Title: LOC732565 Alanine--glyoxylate transaminase in Glycine max

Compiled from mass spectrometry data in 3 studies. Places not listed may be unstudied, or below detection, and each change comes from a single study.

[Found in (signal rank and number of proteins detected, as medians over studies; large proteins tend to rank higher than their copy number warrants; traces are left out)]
- leaf: #130 of 1800 (3 studies, 83 to 270)
- leaf (Glycine max with Tetranychus urticae): #120 of 840 (1 study)

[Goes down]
- low phosphate vs high phosphate — first trifoliate leaves of soybean (Williams 82) seedlings grown hydroponically — 1.6× (n=3)
- Tetranychus urticae infestation (21 days) vs not infested — leaves of soybean plants (Glycine max) — 1.8× (n=3)